## Ixodes ricinus midgut four days after detachment compared with unfed ticks

After engorging and dropping off the host, female hard ticks digest the stored blood meal over days to weeks inside midgut digestive cells and begin preparing for egg laying. Midguts of adult Ixodes ricinus were dissected from unfed ticks and from fed ticks four days after detachment from guinea pigs, washed, and their proteins compared.

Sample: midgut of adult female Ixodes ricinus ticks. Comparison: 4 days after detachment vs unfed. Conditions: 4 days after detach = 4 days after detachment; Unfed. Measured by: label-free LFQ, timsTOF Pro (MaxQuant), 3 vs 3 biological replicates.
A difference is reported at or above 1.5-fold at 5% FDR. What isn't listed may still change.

Of 513 proteins tested, 176 were higher and 115 lower in “4 days after detach” than in “Unfed”.

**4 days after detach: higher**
Id,Name,Fold change
V5H5D1,Putative secreted protein,250-fold
A0A0K8RJV4,Protein disulfide-isomerase,18-fold
A0A0K8RNH6,60S ribosomal protein L29,17-fold
V5IC75,Putative reticulocalbin calumenin dna supercoiling factor,13-fold
A0A0K8RAF0,Putative er protein with keel retention signal,13-fold
A0A2L1FDS6,Calreticulin,11-fold
A0A6B0VEP9,Putative saposin,11-fold
A0A0K8R9X6,putative degradation arginine-rich protein for mis-folding - signalP detected,8.7-fold
A0A131XX37,Putative peritrophic membrane chitin binding protein,8.4-fold
V5HQC5,Putative vigilin,7.6-fold
V5HFF9,Putative heat shock protein,7.6-fold
A0A0K8RIT3,ATP synthase F1 subunit epsilon,7.5-fold
A0A131Y200,putative 40s ribosomal protein s18,7.3-fold
A0A0K8RHD9,Putative pgfg repeat protein,6.8-fold
V5HWH3,Putative glutathione s-transferase,6.7-fold
V5HJI0,Putative myosin regulatory light chain ef-hand protein superfamily,6.5-fold
A0A0K8R3E7,Putative myosin essential light chain ef-hand protein superfamily,6.5-fold
A0A0K8RE06,60S acidic ribosomal protein P2,6.1-fold
A0A090XC04,Coiled-coil tumor protein d52,6.1-fold
V5HC09,Protein CDV3 homolog,5.8-fold
V5IJL8,Putative secreted protein,5.6-fold
A0A6B0V7P1,Putative tumor protein d52 family,5.4-fold
A0A131Y7V1,Putative ribosomal protein l22,5.3-fold
A0A131YA81,Protein FAM136A,5-fold
A0A090XDF4,Putative glycine-rich secreted protein 95,4.9-fold
A0A131XWC4,putative vesicle coat protein clathrin light chain,4.8-fold
A0A131XNV2,"putative cytosol aminopeptidase, partial",4.7-fold
V5HF90,"putative alternative splicing factor, partial",4.7-fold
A0A131Y9S6,putative programmed cell death protein,4.6-fold
V5HWR0,Putative adp-ribosylation factor gtpase-activating protein 3,4.5-fold
V5GYW2,Putative 60s ribosomal protein,4.4-fold
A0A6B0UP22,putative mitochondrial f1f0-atp synthase subunit cf6 coupling factor 6,4.3-fold
V5HM32,Putative secreted protein,4.3-fold
V5HUB8,putative 40s ribosomal protein s28,4.3-fold
V5HHG8,40S ribosomal protein S30,4.3-fold
A0A0K8RNV1,Putative til domain protein,4.2-fold
A0A0K8R8C3,Putative 60s ribosomal protein l23,4.2-fold
A0A0K8RGE6,Putative conserved secreted protein,4-fold
V5HBZ0,putative rna polymerase ii proteinral transcription factor btf3,3.9-fold
Irseq_1027470,putative selenoprotein m,3.9-fold
A0A0K8REE7,60S acidic ribosomal protein P0,3.7-fold
A0A0K8R3S4,Protein disulfide-isomerase,3.7-fold
A0A0K8R8D1,Eukaryotic translation initiation factor 3 subunit J,3.6-fold
A0A0K8RIU3,putative heat shock 70 kda protein 5,3.5-fold
A0A131Y769,"putative 60s acidic ribosomal protein p1, partial",3.3-fold
A0A0K8RIY6,Putative ciboulot,3.3-fold
A0A131XY70,Putative aldehyde dehydrogenase,3.2-fold
A0A0K8RIL4,Putative huntingtin-interacting protein,3.2-fold
A0A131XPR5,putative 40s ribosomal protein s2,3.2-fold
A0A131YBS6,putative myosin alkali light chain protein,3.1-fold
A0A0K8REQ9,Putative calmodulin,2.9-fold
A0A0K8RPK0,Putative 40s ribosomal protein,2.9-fold
V5I4I8,Putative ubiquilin-4 danio rerio ataxin-1 ubiquitin-like protein,2.9-fold
A0A0K8R390,Putative amino acid transporter,2.9-fold
A0A0K8R9F2,Translationally-controlled tumor protein homolog,2.9-fold
A0A0K8RBF5,Prefoldin subunit 4,2.8-fold
A0A0K8RRK3,Putative prosaposin,2.8-fold
A0A6B0V1A8,Uncharacterized protein,2.8-fold
A0A0K8R8C9,Cytochrome b-c1 complex subunit 6,2.7-fold
V5HDT5,Putative cathepsin b,2.7-fold
A0A131XWC5,"putative eukaryotic translation initiation factor 4 gamma, partial",2.7-fold
V5I1U7,Putative tropomyosin,2.7-fold
A0A131Y0W7,putative glycine cleavage system h protein lipoate-binding,2.7-fold
V5HKX7,Putative death-associated protein 1,2.7-fold
A0A0K8RHY9,40S ribosomal protein S12,2.7-fold
A0A131Y612,Putative complement component 1 q subcomponent binding protein/mrna splicing factor sf2 subunit p32,2.6-fold
A0A0K8RHM7,60S ribosomal protein L23,2.6-fold
A0A0K8R7Q8,Uncharacterized protein,2.6-fold
A0A0K8RAS6,putative 28s ribosomal protein s36 mitochondrial - 12 OH-glycosylation sites - 12 NetOglyc sites,2.6-fold
A0A131XZU4,putative rna-binding protein musashi,2.6-fold
A0A6B0V6K2,Putative tropomyosin,2.6-fold
A0A131Y681,Putative casein kinase substrate phosphoprotein pp28,2.5-fold
A0A0K8RLR3,"putative leucine rich repeat in flii, partial",2.5-fold
A0A0K8R6V0,Putative nucleic acid-binding protein,2.5-fold
V5IFH0,putative xin actin-binding repeat-containing protein 2,2.5-fold
A0A0K8R849,putative mitochondrial import inner membrane transloc,2.4-fold
A0A0K8RGG2,Heat shock protein 83,2.4-fold
A0A131Y517,putative ribosome-binding protein 1,2.3-fold
V5HMV9,"10 kDa heat shock protein, mitochondrial",2.3-fold
V5HYT0,Putative upheld,2.3-fold
Irseq_668728,putative ca2+-binding protein regucalcin/smp30 inorganic ion transport and metabolism,2.3-fold
A0A0K8RFJ9,40S ribosomal protein S6,2.3-fold
A0A0K8RI59,putative translation initiation factor 5a,2.2-fold
Irseq_780802,putative cathepsin b - signalP detected,2.2-fold
A0A0K8R8U3,DUF3456 domain-containing protein,2.1-fold
V5HQ82,Putative tho complex subunit 4,2.1-fold
V5H1Y6,putative thioredoxin/protein disulfide isomerase - signalP detected,2.1-fold
V5HS41,putative tropomyosin,2.1-fold
V5IFD2,Putative vasa intronic protein,2.1-fold
A0A0K8R7S4,Putative troponin i,2.1-fold
A0A0K8R3L7,Nucleoside diphosphate kinase,2.1-fold
A0A090X7T9,putative splicing factor arginine/serine-rich 13a danio rerio zgc65772 protein danio rerio,2-fold
V5IES6,Putative peritrophic membrane chitin binding protein,2-fold
A0A131Y3C1,putative 40s ribosomal protein s11,2-fold
V5HNN0,Putative snare protein tlg1/syntaxin 6,2-fold
V5H924,Mialostatin,1.9-fold
A0A6B0V850,Uncharacterized protein,1.9-fold
A0A131Y5I8,"putative the pb1 domain found in tfg protein, partial",1.9-fold
A0A0K8RJF7,EF-hand domain-containing protein,1.9-fold
Irseq_874233,putative glycine-rich rna-binding protein 1 - probable fragment,1.9-fold
A0A090XAT2,Putative farnesoic acid o-methyltransferase,1.9-fold
A0A131Y2E8,putative leucine-rich repeat-containing protein 59 - probable fragment,1.8-fold
A0A0K8RNR6,40S ribosomal protein S15,1.8-fold
A0A0K8RB29,putative atp synthase subunit d ixodes ricinus,1.8-fold
V5HHH1,40S ribosomal protein SA,1.8-fold
A0A0K8R6Y7,Putative mitochondrial import inner membrane translocase subunit,1.8-fold
A0A0K8RAJ7,putative calponin,1.7-fold
V5H035,Putative cellular response to hypoxia,1.7-fold
A0A0K8RCI1,"Probable methylmalonate-semialdehyde dehydrogenase [acylating], mitochondrial",1.7-fold
A0A131XQ15,putative translation elongation factor 2,1.7-fold
A0A0K8R9U9,Peptidyl-prolyl cis-trans isomerase,1.6-fold
A0A0K8RGF8,Putative 40s ribosomal protein s3,1.6-fold
V5I2X9,Putative cathepsin b,1.6-fold
A0A6B0V8R0,Putative squid,1.6-fold
A0A131XUJ4,Putative elongation factor 1-beta,1.6-fold

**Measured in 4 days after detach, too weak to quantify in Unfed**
Id,Description,Replicates detected
A0A090XAL2,Putative microplusin preprotein,3/3
A0A131Y8I5,"putative ml domain protein, partial",3/3
A0A0K8RGC6,Peptidylprolyl isomerase,3/3
A0A0K8RNX9,Putative ml domain protein,3/3
V5IF01,Putative secreted protein,3/3
A0A131Y6K8,"putative secreted cysteine rich protein, partial",3/3
A0A147BKD0,Putative vitellogenin 2,3/3
A0A131Y5D8,putative serine protease inhibitor,3/3
A0A0K8RIE5,Putative til domain protein,3/3
A0A131Y8W8,"putative ml domain-containing protein, partial",3/3
A0A147BG64,Conserved secreted protein precursor,3/3
A0A6B0UYS0,putative multiple coagulation factor deficiency 2-like protein - signalP detected,3/3
A0A6B0V2R9,Putative kunitz,3/3
A0A147BGZ2,Putative deoxyribonuclease ii,3/3
A0A131YB80,"putative ml domain-containing protein, partial",3/3
A0A131Y9U7,putative secreted salivary peptide,3/3
A0A0K8RF03,Putative juvenile hormone acid methyltransferase,3/3
A0A147BRC8,Prokineticin domain-containing protein,3/3
A0A0K8R7V0,putative p8 nuclear protein,3/3
V5GGW5,Putative antimicrobial peptide microplusin,3/3
A0A0K8R9S5,Putative dna-binding protein of the nucleobindin family,3/3
seqSigP-949932,putative mucin - signalP detected,3/3
A0A147BGH0,putative superoxide dismutase cu-zn - signalP detected,3/3
V5GJA3,Putative peritrophic membrane chitin binding protein,3/3
A0A0K8RJ91,Protein disulfide-isomerase,3/3
A0A0K8RN57,Putative til domain protein,3/3
V5IF86,Putative conserved secreted protein,3/3
Irseq_1010730,putative mucin,3/3
A0A131Y6Y7,"putative serine proteinase inhibitor precursor, partial",3/3
Irseq_795027,putative ribosomal s17,3/3
seqSigP-1033419,putative serine proteinase inhibitor precursor - signalP detected,3/3
A0A131YB55,putative secreted protein,3/3
A0A131Y223,Putative ubiquitin-associated protein,3/3
V5HF32,Inosine-5-monophosphate dehydrogenase,3/3
V5HE67,3-oxoacyl-[acyl-carrier-protein] reductase,3/3
A0A0K8RE68,Putative acyl-coa-binding protein,3/3
V5I512,Coiled-coil domain-containing protein 72 homolog,3/3
B0LUH3,Thioredoxin peroxidase,3/3
A0A147BFC3,Putative muscle m-line assembly protein unc-89,3/3
Irseq_528158,putative prefoldin subunit 6 - 2 predicted membrane helices,3/3
A0A131Y676,Putative salivary selenoprotein,3/3
A0A131Y245,putative cuticular protein,3/3
V5H9H0,putative asparaginase,3/3
A0A131XSL7,"putative peritrophic membrane chitin binding protein, partial",3/3
Irseq_1339346,putative histone 2a,3/3
V5I1E8,Uncharacterized protein,3/3
V5HLK0,Putative ran-binding protein ranbp1,3/3
A4GTA5,putative cathepsin d,3/3
V5GVY1,putative ribosome bioproteinis regulatory protein,3/3
V5HFT2,Putative secreted protein,3/3
A0A131XMQ1,"putative tick til 9, partial",3/3
A0A131Y5Q2,putative ubiquitin--protein ligase,3/3
V5HDC5,putative snare region anchored in the vesicle membrane c-terminus,3/3
V5HHE6,Partner of Y14 and mago,3/3
A0A0K8RD85,Tubulin-specific chaperone A,3/3
V5GLI4,Protein phosphatase 2c,3/3
V5HIV1,Putative reticulocalbin calumenin dna supercoiling factor,3/3
A0A0K8REP8,Putative tp53-regulated inhibitor of apoptosis,3/3
A0A131Y217,putative matricellular protein osteonectin/sparc/bm-40,3/3
A0A131XST5,putative vacuolar protein-sorting protein,3/3
V5H783,Protein-ribulosamine 3-kinase,3/3

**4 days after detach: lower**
Id,Description,Fold change
V5ID45,Putative conserved secreted protein,25-fold
V5ICX2,Putative nidogen,19-fold
A0A0K8RJ68,Putative medium-chain acyl-coa dehydrogenase,18-fold
A0A131XZA4,"putative talin, partial",18-fold
V5H3J1,Putative secreted protein,17-fold
A0A131XX60,"putative microtubule-actin cross-linking factor 1 isoform x9, partial",17-fold
V5GZ45,Putative heparan sulfate proteoglycan 2,16-fold
A0A147BVM6,"putative sodium/potassium-transporting atpase subunit alpha, partial",16-fold
A0A131XZG4,putative rho guanine nucleotide exchange factor cdep,14-fold
A0A0K8RCB1,2-phospho-D-glycerate hydro-lyase,14-fold
V5H0Y7,"putative cystatin-2 precursor, partial",14-fold
V5HKG8,Putative cysteine s-methyltransferase,13-fold
Irseq_748685,putative transketolase,11-fold
A0A147BI21,putative cysteine proteinase - signalP detected,11-fold
A0A0K8R783,Electron transfer flavoprotein subunit beta,9.1-fold
A0A0K8RDN7,Putative differentiation-related protein,8.7-fold
A0A0K8RHF0,putative proteasome alpha type 5,8.6-fold
A0A6B0VFB5,Putative ca2+-binding actin-bundling protein,8.4-fold
A0A147BL70,Putative formyltetrahydrofolate dehydrogenase,7.8-fold
A0A131Y342,putative s-adenosylcysteine hydrolase,6.3-fold
A0A131XXT4,putative enoyl-coa hydratase,6.2-fold
A0A131XWH3,putative beta tubulin,6.1-fold
A0A131Y4A5,putative laminin - signalP detected,5.7-fold
V5GYK8,Spectrin beta chain,5.5-fold
A0A0K8RLA6,putative actin depolymerizing factor,5.4-fold
A0A131Y2I7,putative phosphoribosylformylglycinamidine synthase,5.3-fold
A0A131Y077,putative alcohol dehydrogenase class iii,5.2-fold
A0A131Y081,putative chaperonin complex component tcp-1 theta subunit cct8,5.2-fold
A0A131Y447,putative profilin binds actin monomers,5.1-fold
A0A6B0VG42,Putative netrin axonal chemotropic factor,4.9-fold
A0A131Y0A6,putative nadh-ubiquinone oxidoreductase ndufs1/75 kda subunit,4.8-fold
A0A0K8RKN6,Putative hydroxyacylglutathione hydrolase,4.8-fold
A0A131XNF3,putative mitochondrial processing peptidase,4.8-fold
A0A131XUN1,putative hydroxysteroid dehydrogenase-like protein 2,4.7-fold
V5H1R2,putative aminomethyl transferase,4.6-fold
A0A6B0VB81,Putative acetyl-coa acetyltransferase,4.6-fold
A0A090X7R7,putative succinyl-coa synthetase alpha subunit,4.5-fold
A0A131XZW1,putative malate dehydrogenase,4.4-fold
V5HNG2,Putative nebulin repeat protein,4.4-fold
A0A6B0VGH0,"putative succinate dehydrogenase flavoprotein subunit, partial",4.4-fold
A0A131Y1A9,putative sepiapterin reductase,4.4-fold
V5H3Q0,Uncharacterized protein,4.3-fold
A0A0K8R8N9,Heat shock protein 83,4.3-fold
Irseq_1001926,Conserved secreted protein precursor,4.2-fold
A0A0K8RHR7,putative chaperonin complex component tcp-1 gamma subunit cct3,4.1-fold
Irseq_770115,putative na+/h+ exchange regulatory cofactor nhe-rf1 - 48 OH-glycosylation sites - 48 NetOglyc sites,4-fold
Fer,Ferritin,3.9-fold
V5IFH4,Putative heat shock protein 105 kDa,3.9-fold
A0A131Y580,putative dihydrolipoamide succinyltransferase 2-oxoglutarate dehydrogenase e2 subunit,3.8-fold
A0A0K8RFN3,Prohibitin,3.8-fold
V5HFD4,Putative serine protease-like protein,3.8-fold
V5HSL5,Possible Anaplasma contaminant,3.7-fold
V5H318,Putative translation elongation factor ef-1alpha,3.6-fold
A0A147BMG4,Putative antigen b membrane protein,3.5-fold
A0A131Y1X7,putative 5-phosphoribosylglycinamide formyltransferase,3.5-fold
A0A0K8R4D7,putative ubiquinol cytochrome c reductase,3.5-fold
V5HC54,Putative beta-spectrin,3.4-fold
A0A0K8REA0,Putative cathepsin l-like cysteine proteinase b,3.3-fold
A0A0K8RNI3,putative mitochondrial volatge dependent anion-selective channel ixodes ricinus,3.3-fold
A0A0K8RNY7,Preprodefensin,3.3-fold
A0A131Y2B4,putative prohibitin,3.2-fold
A0A0K8RAB8,Putative histone h1,3.2-fold
A0A131Y3K2,putative 3-hydroxyacyl-coa dehydrogenase,3.1-fold
A0A131Y0C2,putative chaperonin complex component tcp-1 eta subunit cct7,3.1-fold
A0A131XPJ4,putative elongation factor tu mitochondrial,3.1-fold
A0A131XTP4,putative nucleolar and coiled-body phosphoprotein 1 - 30 OH-glycosylation sites - 30 NetOglyc sites,3.1-fold
V5ICQ8,Putative substrate adhesion-dependent cell spreading,3.1-fold
A0A131XP47,putative catalase pediculus us corporis catalase,3-fold
A0A6B0UPR5,40S ribosomal protein S26,2.9-fold
A0A6B0VGE8,Putative actin-binding cytoskeleton protein filamin,2.9-fold
A0A0K8RL54,putative fructose-biphosphate aldolase,2.9-fold
A0A0K8RFW1,putative electron transfer flavoprotein,2.9-fold
A0A0K8R3X9,Putative metalloexopeptidase,2.9-fold
GAPDH,Glyceraldehyde-3-phosphate dehydrogenase,2.8-fold
A0A6B0VAR3,putative rab protein geranylgeranyltransferase component a,2.8-fold
A0A147BX28,Lysine ketoglutarate reductase,2.7-fold
V5IFS7,"Cytochrome b-c1 complex subunit Rieske, mitochondrial",2.7-fold
A0A0K8R6D3,Methenyltetrahydrofolate cyclohydrolase,2.6-fold
A0A0K8RE86,Putative heat shock protein,2.6-fold
V5GZD5,Putative hu li tai shao,2.6-fold
A0A131XVF9,AIR carboxylase,2.6-fold
A8D0K2,Cathepsin C,2.6-fold
A0A131XUB5,putative 60s ribosomal protein l9,2.5-fold
TUBB,putative alpha tubulin,2.3-fold
V5GNQ9,putative ml domain-containing protein,2.3-fold
V5H2W8,Putative myosin class ii heavy chain,2.3-fold
A0A131XY64,"putative 26s protease regulatory subunit 6a-like protein, partial",2.3-fold
A0A0K8R3P5,Phosphoenolpyruvate carboxykinase (GTP),2.3-fold
A0A131XXI3,putative rna-binding protein fusilli - probable fragment,2.3-fold
Irseq_1031838,putative 26s proteasome regulatory complex - probable fragment,2.2-fold
A0A131XX10,putative pfkb family carbohydrate kinase,2.2-fold
A0A0K8RC31,Putative macrophage migration inhibitory factor,2.2-fold
A0A131Y4M7,"putative creatine kinase, partial",2.2-fold
V5I066,Putative heteroproteinous nuclear ribonucleoprotein u-like 1,2.2-fold
A0A0K8R996,Putative heat shock-related protein,2.2-fold
V5HNL0,Conserved secreted protein precursor,2.1-fold
A0A0K8RGA7,Putative dorsal switch protein 1,2.1-fold
A0A131XZW7,"putative glycine/serine hydroxymethyltransferase, partial",2-fold
A0A131Y1M2,putative fkbp-type peptidyl-prolyl cis-trans isomerase,2-fold
V5GM35,Calsequestrin,2-fold
V5HMU2,Putative 14-3-3 logues,2-fold
V5I554,putative gmp synthase,2-fold
V5HWG4,putative rna-binding protein 1 - 10 OH-glycosylation sites,1.9-fold
V5IF11,Putative rna-binding protein musashi/mrna cleavage and polyadenylation factor i complex,1.9-fold
act,Actin,1.9-fold
A0A131Y1T9,putative fructose-16-bisphosphatase,1.9-fold
A0A6B0VF91,Putative transcription factor nfat subunit nf90,1.8-fold
A0A090XC63,putative moesin/ezrin/radixin protein 1,1.8-fold
A0A0K8RHV4,Putative microplusin,1.8-fold
A0A0K8RHA6,LMWPc domain-containing protein,1.8-fold
A0A0K8R485,putative f0f1 atp synthase,1.6-fold
A0A0K8RBZ1,putative alpha tubulin,1.6-fold
A0A0K8RH73,putative ribosomal protein l12,1.6-fold
V5IHW2,Peptidyl-prolyl cis-trans isomerase,1.6-fold
A0A0K8RIJ1,Histone H2A,1.5-fold

Endoplasmic reticulum folding proteins rise strongly, and several secreted protease inhibitors, including Kunitz-type and TIL-domain proteins, as well as a microplusin and a vitellogenin, are detected only after feeding. Enzymes of de novo purine synthesis and cytoskeletal proteins such as talin and spectrin are lower. Fewer proteins are quantified in these blood-filled midguts than in unfed ones.